== ISPpu13, transposase Orf3 (PP_3115), Pseudomonas putida ==

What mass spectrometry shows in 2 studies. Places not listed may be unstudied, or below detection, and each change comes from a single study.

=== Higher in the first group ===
• 24 h vs 8 h in deepwell plates, in Pseudomonas putida KT2440 engineered strain 2595: 2.3× (n=3)
• 24 h vs 8 h in tubes, in Pseudomonas putida KT2440 engineered strain 2595: 2.3× (n=3)
• CRISPRi of PP_0813, PP_0814 vs control strain, in Pseudomonas putida KT2440 isoprenol-producing CRISPRi strains: 2.3× (n=3)